# ybeL Uncharacterized protein YbeL, Escherichia coli

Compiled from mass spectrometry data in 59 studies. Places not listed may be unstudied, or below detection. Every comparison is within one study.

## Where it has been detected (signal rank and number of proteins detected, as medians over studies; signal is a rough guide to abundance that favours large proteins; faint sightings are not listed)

cultured cells (Escherichia coli with Escherichia phage hildybeyeler)  no. 260 of 2400 (1 study)
biofilm  no. 530 of 2100 (2 studies, 510 to 560)
adhered cells  no. 450 of 1000 (1 study)
cultured cells  no. 640 of 1900 (51 studies, middle half 390 to 900)
cultured cells (Escherichia coli with Piromyces finnis)  no. 690 of 1600 (1 study)
cultured cells (Escherichia coli with Escherichia virus T7)  no. 1200 of 2700 (1 study)
cultured cells (Escherichia coli with Eggerthella lenta)  no. 860 of 1300 (1 study)

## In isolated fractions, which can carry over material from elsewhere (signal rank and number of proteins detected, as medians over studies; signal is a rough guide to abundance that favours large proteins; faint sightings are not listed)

cultured cells, insoluble fraction  no. 330 of 2200 (1 study)
cultured cells, Tris-soluble fraction  no. 240 of 830 (1 study)
cultured cells, soluble fraction  no. 630 of 2100 (1 study)

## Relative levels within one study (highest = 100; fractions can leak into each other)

fractions of cultured cells: Tris-soluble fraction 100, Tris/Triton X-100-soluble fraction 47, Tris/SDS-soluble fraction 11

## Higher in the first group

CP4-57 prophage deletion vs wild type, both with pMW118 vector, in Escherichia coli BW25113 cultures carrying the pMW118 vector: 1.6-fold (n=3)
ssrA deletion vs wild type, both with pMW118 vector, in Escherichia coli BW25113 cultures carrying the pMW118 vector: 2-fold (n=3)
ssrA deletion vs wild type, mid-log in LB, in Escherichia coli MG1655 cultures: 1.6-fold (n=3)
editing-deficient IleRS vs wild-type IleRS, both with clpB deletion and norvaline added, in Escherichia coli K-12 cells: 2.1-fold (n=4)
fur deletion vs wild type, anaerobic growth, in uropathogenic Escherichia coli CFT073 cells grown in MOPS glucose minimal medium: 1.9-fold (n=3)
fur ryhB double deletion vs wild type, aerobic growth, in uropathogenic Escherichia coli CFT073 cells grown in MOPS glucose minimal medium: 1.9-fold (n=3)
early stationary phase vs exponential phase, in Escherichia coli K-12 DH5α cells grown in M9LB medium: 1.8-fold (n=3)
early stationary phase vs exponential phase, in OOPS interphase (protein-RNA adducts) from UV-cross-linked Escherichia coli K-12 DH5α cells grown in M9LB medium: 2.3-fold (n=3)
strain LY177 vs strain BW25113, both in glucose, in Escherichia coli cells grown in M9 minimal medium: 1.6-fold (n=3)
Resc4 expression vs natural metC expression, in soluble fraction of E. coli delta metC cells grown in minimal medium to stationary phase: 2-fold (n=3)

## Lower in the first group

periplasmic hGH production (DsbA signal peptide) vs empty vector, in Escherichia coli W3110 Δrha cells carrying a rhamnose-inducible expression vector, grown in LB: quantified only in empty vector (n=3)
periplasmic hGH production (OmpA signal peptide) vs empty vector, in Escherichia coli W3110 Δrha cells carrying a rhamnose-inducible expression vector, grown in LB: 5.3-fold (n=3)
periplasmic hGH production (PhoA signal peptide) vs empty vector, in Escherichia coli W3110 Δrha cells carrying a rhamnose-inducible expression vector, grown in LB: 6.1-fold (n=3)
90 min outgrowth vs stationary phase (0 min), in Escherichia coli K-12 cells growing in LB: 3-fold (n=2)
relA spoT double mutant vs wild type, in Escherichia coli MG1655 cultures grown to mid-log phase: 2.3-fold (n=3)
sdsR deletion vs wild type, in Escherichia coli K-12 MG1655 cells grown in Gutnick minimal medium and nitrogen-starved for 24 h: 1.4-fold (n=3)
hfq deletion vs wild type, in Escherichia coli K-12 MG1655 cells grown in Gutnick minimal medium and nitrogen-starved for 24 h: 4.7-fold (n=3)
nitroxoline-resistant mutant M10 vs wild type, in Escherichia coli ATCC 25922 grown to early stationary phase in Mueller-Hinton broth: 2.9-fold (n=4)
tusA deletion vs wild type, in Escherichia coli BW25113 cells grown anaerobically in LB with nitrate: 1.8-fold (n=3)
corramycin (0.125x MIC) vs DMSO, in Escherichia coli ATCC 25922 cells grown in LB to early stationary phase: 2.1-fold (n=4)
evolved K4Me2 vs K4e parental strain, during mevalonate production, in engineered formatotrophic Escherichia coli K4 strains carrying the mevalonate pathway plasmid: 1.9-fold (n=4)
glucose plus casamino acids vs glucose only, argR deletion, in Escherichia coli BW25113 cells grown in M9 minimal medium: 1.7-fold (n=3)
glucose plus casamino acids vs glucose only, strain LY177, in Escherichia coli cells grown in M9 minimal medium: 3.4-fold (n=3)

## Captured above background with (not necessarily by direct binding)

Resc4 pull-down vs column without bait, in soluble lysate of Escherichia coli on Ni-NTA columns: quantified only in Resc4 bait (n=2)
DXPS-ABP 1 adduct pull-down vs biotin control, in pull-downs from Escherichia coli MG1655 lysate with immobilized DXPS-ABP 1 adducts: 7.1-fold (n=3, technical repeats)

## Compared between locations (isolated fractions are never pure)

Tris/SDS-soluble fraction vs Tris-soluble fraction, in Escherichia coli K-12 MG1655 cells grown in LB to early stationary phase: 8.6-fold lower (n=3)
outer membrane vesicles vs parent whole bacteria, in Escherichia coli cultured cells: 17-fold lower (n=3)